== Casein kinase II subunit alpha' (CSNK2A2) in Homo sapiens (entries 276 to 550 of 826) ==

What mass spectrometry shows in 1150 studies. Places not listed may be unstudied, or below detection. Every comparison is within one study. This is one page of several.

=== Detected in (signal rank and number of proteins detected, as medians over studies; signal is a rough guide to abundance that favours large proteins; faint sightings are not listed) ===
  THP-1 macrophages  rank 1600 of 4900 (7 studies, 1400 to 3700)
  umbilical vein endothelial cells  rank 1600 of 5400 (5 studies, 1000 to 2500)
  iPSC-derived podocytes  rank 1300 of 3400 (1 study)
  COR-L24 cells  rank 2100 of 8500 (1 study)
  SUM159PT cells  rank 1700 of 5600 (5 studies, 1300 to 2100)
  Kasumi-1 cells  rank 1500 of 4500 (3 studies, 1300 to 2500)
  SET-2 cells  rank 1700 of 5900 (1 study)
  blood outgrowth endothelial cells  rank 2100 of 8300 (1 study)
  UPMD2 cells  rank 1300 of 3200 (1 study)
  DLD-1 cells  rank 1400 of 3800 (7 studies, 1200 to 1700)
  KM12L4a cells  rank 1700 of 5600 (1 study)
  HMC3 cells  rank 2100 of 8100 (2 studies, 1200 to 3000)
  MV4-11 cells  rank 1800 of 6300 (6 studies, 1500 to 2300)
  differentiated neurons  rank 1300 of 3200 (1 study)
  ALL-SIL cells  rank 1300 of 3300 (1 study)
  Hs 578T cells  rank 1700 of 5600 (2 studies, 1100 to 2400)
  RERF-LC-KJ cells  rank 1300 of 3300 (1 study)
  valve interstitial cells  rank 2000 of 7600 (1 study)
  SU-DIPGXIII cells  rank 1200 of 2600 (1 study)
  lung adenocarcinoma cells  rank 2000 of 7100 (2 studies, 1700 to 2300)
  semen  rank 990 of 1800 (1 study)
  CD4+ T cells  rank 1700 of 5200 (4 studies, 1300 to 3800)
  HSC-6 cells  rank 1300 of 3200 (1 study)
  A549 cells (Homo sapiens with Severe acute respiratory syndrome coronavirus 2)  rank 1500 of 4100 (4 studies, 1000 to 2200)
  HFF-1 cells (Homo sapiens with Human betaherpesvirus 5)  rank 1700 of 5100 (1 study)
  AML cells  rank 1800 of 5800 (4 studies, 500 to 2100)
  bone marrow mesenchymal stem cells  rank 1700 of 5500 (2 studies, 1600 to 1900)
  iPSC-derived astrocytes  rank 1900 of 6800 (4 studies, 1700 to 3200)
  WPMY-1 cells  rank 1300 of 3100 (1 study)
  BJ-5ta cells  rank 1900 of 6400 (1 study)
  appendix  rank 1100 of 2000 (1 study)
  U-87 MG cells  rank 1700 of 5200 (4 studies, 560 to 2200)
  naive T cells  rank 1700 of 5400 (1 study)
  SW48 cells  rank 1400 of 3400 (1 study)
  THP-1 cells  rank 1700 of 4800 (17 studies, middle half 1400 to 2200)
  sensorimotor cortex  rank 1400 of 3200 (1 study)
  HPAC cells  rank 1900 of 6100 (1 study)
  Caco-2 cells  rank 1700 of 5200 (5 studies, 710 to 2200)
  RPE1 cells  rank 1500 of 3800 (4 studies, 810 to 2700)
  LN-229 cells  rank 1300 of 2900 (1 study)
  bladder cancer cell lines  rank 1700 of 4900 (1 study)
  retinal pigment epithelium  rank 2000 of 7100 (1 study)
  kidney endothelial cells  rank 2200 of 8500 (1 study)
  LNCaP-abl cells  rank 1000 of 1900 (1 study)
  RCC4 cells  rank 1900 of 6300 (1 study)
  colon cancer cells  rank 1900 of 6100 (1 study)
  triple-negative breast cancer cells  rank 1200 of 2300 (1 study)
  TT cells  rank 2200 of 8100 (1 study)
  NLF cells  rank 1400 of 3600 (1 study)
  Huh7 xenograft tumor (Homo sapiens with Mus musculus)  rank 1600 of 4400 (1 study)
  astrocytes (Homo sapiens with Severe acute respiratory syndrome coronavirus 2)  rank 1800 of 5600 (1 study)
  SIG-M5 cells  rank 1900 of 5800 (1 study)
  monocytes (Homo sapiens with Zika virus)  rank 1300 of 2800 (1 study)
  SK-HEP-1 cells  rank 1500 of 3600 (1 study)
  EGI-1 cells  rank 1900 of 5800 (1 study)
  embryoid bodies  rank 2100 of 7200 (1 study)
  THP-1 cells (Homo sapiens with Semliki Forest virus)  rank 1700 of 4900 (1 study)
  cortical plate  rank 1200 of 2600 (1 study)
  cardiac endothelial cells  rank 2200 of 8400 (1 study)
  aortic endothelial cells  rank 1900 of 6100 (2 studies, 1300 to 2500)
  CD4+ CAR-T cells  rank 1700 of 5100 (1 study)
  HT-29 cells  rank 2100 of 7100 (6 studies, 1400 to 3400)
  nasal epithelium ALI culture (Homo sapiens with Severe acute respiratory syndrome coronavirus 2)  rank 1600 of 4300 (1 study)
  HFF-1 cells (Homo sapiens with Monkeypox virus)  rank 1400 of 3000 (1 study)
  MCF-7 cells  rank 1800 of 5400 (25 studies, middle half 1500 to 2400)
  white matter  rank 1800 of 5200 (2 studies, 1400 to 2200)
  meibomian gland carcinoma cells  rank 1500 of 3800 (1 study)
  A549 cells (Homo sapiens with Simian adenovirus Y25 with Severe acute respiratory syndrome coronavirus 2)  rank 2000 of 6400 (1 study)
  NCI-H1650 cells  rank 1400 of 3300 (1 study)
  A549-hACE2 cells (Homo sapiens with Severe acute respiratory syndrome coronavirus 2)  rank 2000 of 6700 (1 study)
  neuroepithelial stem cells  rank 1400 of 3200 (1 study)
  enteroids  rank 2000 of 6300 (1 study)
  leukemic stem/progenitor cells  rank 2200 of 7800 (1 study)
  granulosa cells  rank 1600 of 4000 (4 studies, 1100 to 2600)
  H226 cells  rank 1400 of 3100 (1 study)
  peripheral blood mononuclear cells  rank 1900 of 5900 (5 studies, 1500 to 2700)
  glioblastoma primary cells  rank 1400 of 3200 (1 study)
  Panc 10.05 cells  rank 1800 of 5500 (1 study)
  hepatic progenitor cells  rank 1500 of 3400 (1 study)
  astrocytes  rank 1600 of 4000 (3 studies, 1400 to 2400)
  nasal epithelium ALI culture  rank 1600 of 4300 (1 study)
  RD cells  rank 2200 of 7700 (2 studies, 2000 to 2400)
  craniopharyngioma  rank 1500 of 3600 (1 study)
  A549 cells  rank 2000 of 6400 (25 studies, middle half 1200 to 2100)
  Ishikawa cells  rank 1800 of 5400 (2 studies, 1400 to 2300)
  platelets  rank 1500 of 3500 (5 studies, 920 to 2000)
  A549-ACE2 cells (Homo sapiens with Severe acute respiratory syndrome coronavirus 2)  rank 1900 of 5700 (3 studies, 1200 to 2200)
  UM-UC-3 cells  rank 1600 of 4100 (2 studies, 1300 to 1900)
  fibroblasts  rank 1900 of 5700 (6 studies, 1100 to 2900)
  EOL-1 cells  rank 1900 of 5900 (1 study)
  OV231 cells  rank 2100 of 7200 (1 study)
  DAOY cells  rank 2000 of 5900 (2 studies, 1600 to 2300)
  trophectoderm-like cells  rank 2400 of 8600 (1 study)
  ME-1 cells  rank 1900 of 5800 (1 study)
  lung endothelial cells  rank 2300 of 8500 (1 study)
  astrocytes (Homo sapiens with Human immunodeficiency virus 1 with Severe acute respiratory syndrome coronavirus 2)  rank 1900 of 5600 (1 study)
  N/TERT keratinocytes  rank 1700 of 4700 (1 study)
  OCI-AML2 cells  rank 1800 of 5200 (2 studies, 1800 to 1900)
  T47D cells  rank 1900 of 5600 (5 studies, 1200 to 2800)
  PeTa cells  rank 1500 of 3700 (1 study)
  3D bone model  rank 1500 of 3300 (1 study)
  HEL cells  rank 1900 of 5500 (1 study)
  HFF cells infected with parasites (Toxoplasma gondii with Homo sapiens)  rank 1600 of 4000 (1 study)
  monocytes  rank 1400 of 2800 (3 studies, 1200 to 1800)
  MRC-5 cells  rank 1800 of 4700 (2 studies, 1300 to 2200)
  iPSC-derived microglia  rank 2100 of 6500 (3 studies, 1900 to 2300)
  HFF-1 cells  rank 1800 of 4700 (4 studies, 1300 to 2600)
  SiHa cells  rank 980 of 1400 (1 study)
  esophagus  rank 2000 of 5900 (2 studies, 1800 to 2200)
  glioblastoma stem cells  rank 1400 of 2900 (2 studies, 1300 to 1500)
  fibroblasts (Homo sapiens with Murine respirovirus)  rank 2200 of 7300 (1 study)
  N/TERT-1 keratinocytes  rank 2200 of 6900 (1 study)
  brain endothelial cells  rank 2400 of 8500 (1 study)
  iPSC-derived midbrain progenitor cells  rank 2100 of 6700 (1 study)
  cerebral cortex  rank 1900 of 5500 (5 studies, 1500 to 3400)
  hTERT-BJ-5ta fibroblasts  rank 1300 of 2300 (1 study)
  renal proximal tubular epithelial cells (Homo sapiens with BK polyomavirus)  rank 2300 of 7500 (1 study)
  LPS141 cells  rank 2100 of 6600 (1 study)
  BEAS-2B cells  rank 1900 of 5200 (2 studies, 1700 to 2100)
  A549-hACE2 cells  rank 2100 of 6700 (1 study)
  mobilized peripheral blood CD34+ cells  rank 2400 of 8300 (1 study)
  pancreatic cancer cells  rank 2100 of 6300 (3 studies, 1400 to 2600)
  BT40 cells  rank 1800 of 4600 (1 study)
  Ewing sarcoma cells  rank 2200 of 7300 (1 study)
  MDA-MB-231-LM2 cells  rank 2000 of 5600 (1 study)
  MDA-MB-231 cells  rank 1800 of 4800 (30 studies, middle half 1400 to 2100)
  KBM-7 cells  rank 2300 of 7500 (1 study)
  SK-MEL-2 cells  rank 2100 of 6600 (1 study)
  HPDE cells  rank 1300 of 2500 (1 study)
  PC-3 cells  rank 2100 of 6400 (9 studies, middle half 1200 to 2400)
  OCI-AML3 cells  rank 1700 of 4300 (3 studies, 1300 to 1800)
  MNT-1 cells  rank 2000 of 5800 (2 studies, 1700 to 2400)
  monocyte-derived macrophages  rank 2000 of 5700 (7 studies, 1500 to 3300)
  LN-18 cells  rank 1300 of 2300 (1 study)
  OVSAHO cells  rank 1900 of 5000 (1 study)
  BeWo b30 cells  rank 1700 of 4000 (1 study)
  renal proximal tubular epithelial cells  rank 2300 of 7500 (1 study)
  naive pluripotent stem cells  rank 1700 of 4300 (1 study)
  iPSC-derived cardiomyocyte differentiation culture  rank 1800 of 4400 (1 study)
  92-1 cells  rank 1400 of 2900 (1 study)
  ventricular zone  rank 1400 of 2600 (1 study)
  MCF7-TR cells  rank 1500 of 3100 (1 study)
  liver endothelial cells  rank 2500 of 8400 (1 study)
  diffuse intrinsic pontine glioma cells  rank 1500 of 3300 (1 study)
  keratinocytes  rank 1700 of 4200 (5 studies, 1200 to 2100)
  mesangial cells  rank 2200 of 6800 (1 study)
  pluripotent stem cell-derived neurons  rank 1700 of 4100 (1 study)
  pancreatic tumor  rank 2400 of 8200 (2 studies, 2400 to 2500)
  Mono-Mac-6 cells  rank 2100 of 6000 (1 study)
  Mast97 cells  rank 2500 of 8700 (1 study)
  HPAF-II cells  rank 1900 of 4900 (1 study)
  OVCAR-3 cells  rank 2500 of 8700 (2 studies, 2300 to 2700)
  prostate  rank 1800 of 4700 (2 studies, 1100 to 2600)
  proximal tubular epithelial cells  rank 2200 of 6400 (1 study)
  Ewing sarcoma xenograft tumors (Homo sapiens with Mus musculus)  rank 2000 of 5600 (1 study)
  MAST109 cells  rank 2500 of 8700 (1 study)
  2102Ep cells  rank 1500 of 3200 (1 study)
  OKF6/TERT1 cells  rank 1800 of 4100 (1 study)
  H441 cells  rank 2400 of 7700 (2 studies, 2300 to 2400)
  LUHMES cells  rank 1900 of 4700 (2 studies, 1400 to 2300)
  bone marrow stromal stem cells  rank 1700 of 3700 (1 study)
  pancreatic duct-like organoids  rank 2000 of 5200 (2 studies, 1900 to 2000)
  Caki-2 cells  rank 1600 of 3300 (1 study)
  A549 cells (Homo sapiens with Human adenovirus C serotype 5)  rank 2000 of 5600 (1 study)
  MM.1S cells  rank 2100 of 5600 (8 studies, middle half 2000 to 2500)
  placental villi  rank 1600 of 3200 (1 study)
  prostate cancer organoids  rank 2300 of 7100 (1 study)
  HGEK-16 gingival keratinocytes (Homo sapiens with Aggregatibacter actinomycetemcomitans)  rank 1600 of 3300 (1 study)
  ChiPS4 cells  rank 1700 of 3900 (1 study)
  22Rv1 cells  rank 2000 of 5200 (7 studies, 1100 to 2500)
  Hs 766T cells  rank 1300 of 2400 (2 studies, 1200 to 1500)
  MCF10A cells  rank 2300 of 6800 (6 studies, 1900 to 3000)
  SCC13 cells  rank 1800 of 4400 (1 study)
  H1688 cells  rank 1300 of 2200 (1 study)
  BT-474 cells  rank 2100 of 5800 (4 studies, 810 to 2200)
  mammary epithelial and breast cancer cell lines  rank 1800 of 4300 (1 study)
  JJN-3 cells  rank 2500 of 8400 (1 study)
  HGEK-16 gingival keratinocytes (Homo sapiens with Aggregatibacter aphrophilus with Aggregatibacter actinomycetemcomitans)  rank 1600 of 3300 (1 study)
  urothelial cells (Homo sapiens with BK polyomavirus)  rank 2400 of 7500 (1 study)
  HEK293A cells  rank 1800 of 4400 (1 study)
  hepatic stellate cells  rank 2200 of 6400 (1 study)
  pancreatic stroma  rank 2000 of 5300 (1 study)
  urothelial cells  rank 2400 of 7500 (1 study)
  iPSC-derived midbrain dopaminergic neurons  rank 2300 of 6800 (2 studies, 2200 to 2400)
  bronchoalveolar lavage fluid  rank 1900 of 4600 (1 study)
  MFM223 and MDA-MB-231 cells  rank 2300 of 6900 (1 study)
  monocyte-derived mature dendritic cells (Homo sapiens with Human alphaherpesvirus 2)  rank 1700 of 3900 (1 study)
  dentate gyrus  rank 2000 of 4900 (1 study)
  WI-38 cells  rank 1400 of 2500 (1 study)
  CHLA-266 cells  rank 1500 of 2700 (1 study)
  epidermis  rank 1400 of 2400 (2 studies, 1200 to 1600)
  A549-ACE2 cells  rank 2100 of 5700 (3 studies, 1300 to 2100)
  patient-derived glioblastoma cells  rank 1800 of 4100 (1 study)
  myoblasts (Homo sapiens with Zika virus)  rank 1600 of 3300 (1 study)
  PSN1 cells  rank 2700 of 8900 (1 study)
  skin fibroblasts  rank 1900 of 4400 (7 studies, 1200 to 6000)
  brain organoids (Homo sapiens with Oropouche virus)  rank 2000 of 5200 (1 study)
  placental villi (Homo sapiens with Zika virus)  rank 1600 of 3200 (1 study)
  SUIT-2 cells  rank 1400 of 2500 (1 study)
  LGG275 astrocytoma cells  rank 2100 of 5300 (1 study)
  HGEK-16 gingival keratinocytes (Homo sapiens with Aggregatibacter aphrophilus)  rank 1600 of 3300 (1 study)
  macrophages  rank 1700 of 3600 (2 studies, 1300 to 2100)
  HFFF2 cells (Homo sapiens with Human betaherpesvirus 5)  rank 2300 of 6800 (1 study)
  RPTEC/TERT1 cells  rank 1600 of 3300 (2 studies, 1500 to 1700)
  mature monocyte-derived dendritic cells (Homo sapiens with human herpesvirus 1)  rank 1700 of 3800 (1 study)
  pericytes  rank 2300 of 6500 (1 study)
  skeletal muscle myotubes  rank 1600 of 3300 (1 study)
  monocyte-derived mature dendritic cells  rank 1800 of 3900 (1 study)
  cardiac organoids  rank 2100 of 5200 (2 studies, 2000 to 2200)
  C3A cells  rank 1700 of 3400 (1 study)
  T24 cells  rank 2200 of 5700 (3 studies, 1200 to 2200)
  monocyte-derived mature dendritic cells (Homo sapiens with Human alphaherpesvirus 1)  rank 1800 of 3900 (1 study)
  HGEK-16 gingival keratinocytes  rank 1600 of 3100 (1 study)
  mature monocyte-derived dendritic cells  rank 1800 of 3800 (1 study)
  teratoma  rank 1700 of 3400 (1 study)
  MRC-5 cells (Homo sapiens with Simian adenovirus Y25 with Severe acute respiratory syndrome coronavirus 2)  rank 2200 of 5900 (1 study)
  EA.hy926 cells  rank 2600 of 7900 (2 studies, 2300 to 2800)
  frontal lobe  rank 1600 of 3000 (1 study)
  neural stem cell spheroids  rank 1500 of 2600 (1 study)
  ovarian clear cell carcinoma cells  rank 2300 of 6100 (1 study)
  medulloblastoma  rank 2500 of 7700 (2 studies, 1900 to 3100)
  premotor cortex  rank 1800 of 3700 (1 study)
  cardiac fibroblasts  rank 1800 of 3900 (1 study)
  low-density neutrophils  rank 1700 of 3200 (1 study)
  T cells  rank 1800 of 4000 (5 studies, 1000 to 2500)
  Capan-2 cells  rank 2000 of 4900 (1 study)
  colon mucosa  rank 2000 of 4900 (1 study)
  cultured adipocytes  rank 2300 of 6000 (1 study)
  hematopoietic stem cells  rank 1700 of 3500 (1 study)
  breast tumor  rank 2000 of 4900 (3 studies, 1900 to 3500)
  A2780 cells  rank 2500 of 7300 (3 studies, 1600 to 3300)
  MD55A3 cells  rank 2600 of 7700 (1 study)
  HBEC3-KT cells  rank 2000 of 4600 (1 study)
  Huh7 cells (Homo sapiens with MERS coronavirus)  rank 2400 of 6900 (1 study)
  cartilage chondrocytes  rank 1600 of 3100 (1 study)
  iPSC-derived retinal pigment epithelium  rank 2500 of 7600 (1 study)
  pancreatic β-like cell spheroids  rank 1400 of 2400 (1 study)
  skin tumor  rank 2400 of 6500 (1 study)
  SEM cells  rank 2600 of 8100 (1 study)
  SD-1 cells  rank 2200 of 5700 (1 study)
  cerebellum  rank 1800 of 3800 (3 studies, 1700 to 2300)
  MEG-01 cells  rank 2500 of 7300 (2 studies, 2100 to 2900)
  HaCaT cells (Homo sapiens with Human alphaherpesvirus 1)  rank 2200 of 5800 (1 study)
  PL45 cells  rank 1500 of 2500 (1 study)
  nasal mucosa  rank 1900 of 4000 (1 study)
  chronic lymphocytic leukemia cells  rank 1800 of 3600 (2 studies, 1300 to 2200)
  acute myeloid leukemia cells  rank 1900 of 4300 (1 study)
  A549-ACE2 cells (Homo sapiens with Severe acute respiratory syndrome-related coronavirus)  rank 2200 of 5700 (1 study)
  VL-17A cells  rank 2300 of 6100 (1 study)
  T2 cells  rank 2100 of 4700 (1 study)
  HSMM-C3 cells  rank 1900 of 4100 (1 study)
  tear fluid  rank 1700 of 3200 (2 studies)
  conventional CD4+ T cells  rank 1600 of 3000 (1 study)
  rectal cancer  rank 1900 of 4000 (1 study)
  MM6 cells  rank 2300 of 5900 (1 study)
  brainstem organoids  rank 1700 of 3000 (1 study)
  mesenchymal stem cells  rank 2100 of 4800 (4 studies, 1200 to 3100)
  regulatory T cells  rank 1700 of 3100 (1 study)
  internal thoracic artery endothelial cells  rank 1700 of 3000 (1 study)
  KM12 cells  rank 2300 of 5500 (2 studies, 2100 to 2400)
  cholangiocytes  rank 2600 of 7500 (1 study)
  786-O cells  rank 1400 of 2200 (1 study)
  CD4+CCR6+ T cells  rank 2200 of 5000 (1 study)
  KM12C cells  rank 2500 of 6800 (1 study)
  melanoma  rank 2600 of 7300 (3 studies, 1900 to 3400)
  neutrophils  rank 1700 of 3100 (4 studies, 1200 to 2000)
  breast cell lines  rank 1500 of 2300 (1 study)
  THP-1 cells (Homo sapiens with Mycobacterium marinum)  rank 1700 of 3100 (1 study)
  bile duct  rank 2100 of 4600 (1 study)
  KCNR cells  rank 2900 of 8700 (1 study)
  liver metastasis  rank 2600 of 7000 (1 study)
  bone marrow mesenchymal stromal cells  rank 2100 of 4800 (2 studies, 2000 to 2300)
  olfactory bulb  rank 1700 of 3000 (2 studies, 1500 to 1900)
  NCH82 cells  rank 1600 of 2600 (1 study)
  CD3+ T cells  rank 1700 of 3100 (1 study)